Title: Slc7a1 (High affinity cationic amino acid transporter 1), Rattus norvegicus

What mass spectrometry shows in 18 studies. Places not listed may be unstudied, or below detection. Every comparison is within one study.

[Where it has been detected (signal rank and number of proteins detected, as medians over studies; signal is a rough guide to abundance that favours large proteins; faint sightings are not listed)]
- INS-1E cells; rank 2800 of 10000 (1 study)
- bone marrow mesenchymal stromal cells; rank 2400 of 7300 (1 study)
- INS-1 832/13 cells; rank 1800 of 3200 (1 study)
- submandibular gland; rank 2300 of 4700 (1 study)
- INS-1 cells; rank 2400 of 5000 (1 study)
- cultured neuronal cells; rank 2800 of 6300 (1 study)
- spinal cord; rank 3100 of 5700 (4 studies, 1900 to 3800)
- R28 cells; rank 2900 of 4200 (1 study)

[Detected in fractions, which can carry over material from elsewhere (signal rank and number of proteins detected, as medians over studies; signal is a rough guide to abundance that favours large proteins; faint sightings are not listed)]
- cortical neurons, cell surface; rank 31 of 830 (1 study)
- L6 myoblasts, membranes; rank 960 of 6200 (1 study)
- INS-1E cells, membranes; rank 2200 of 9300 (1 study)
- INS-1E cells, nucleus; rank 2600 of 9300 (1 study)

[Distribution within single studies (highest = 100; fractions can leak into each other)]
- fractions of INS-1E cells: membranes 100, nucleus 72, whole 67, cytoplasm 6

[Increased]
- angiotumoroid (tumor cells plus microvascular fragments) vs tumor cell spheroid, in angiotumoroids of primary rat breast tumor cells co-cultured with adipose-derived microvascular fragments in low-attachment culture vs spheroids of primary rat breast tumor cells grown in low-attachment culture: 1.8x (n=4)
- angiotumoroid (tumor cells plus microvascular fragments) vs microvascular fragment spheroid, in angiotumoroids of primary rat breast tumor cells co-cultured with adipose-derived microvascular fragments in low-attachment culture vs spheroids of rat adipose-derived microvascular fragments grown in low-attachment culture: 2x (n=4)
- dexamethasone plus IL-1β vs IL-1β alone, at 24 h, in primary liver sinusoidal endothelial cells from male Sprague Dawley rats, cultured on collagen: 2.2x (n=3)
- 24 h after oleic acid vs before treatment, in lung tissue of rats: 1.6x (n=3)
- iE-DAP (24 h) vs untreated, in rat alveolar macrophage NR8383 cells: 2x (n=4)

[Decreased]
- 3 days of differentiation vs undifferentiated myoblasts, in membrane-enriched fraction of rat L6 myoblast cell line differentiated into myotubes: 2x (n=3)
- 7-day myotubes vs undifferentiated myoblasts, in membrane-enriched fraction of rat L6 myoblast cell line differentiated into myotubes: 2.9x (n=3)
- 3D spheroid culture vs 2D monolayer culture, in primary cells from DMBA-induced mammary tumours of female Wistar rats, expanded in culture: 2.7x (n=5)

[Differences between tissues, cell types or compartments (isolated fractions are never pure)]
- cytoplasm vs total lysate, in Rattus norvegicus INS-1E cells: 14x lower (n=3)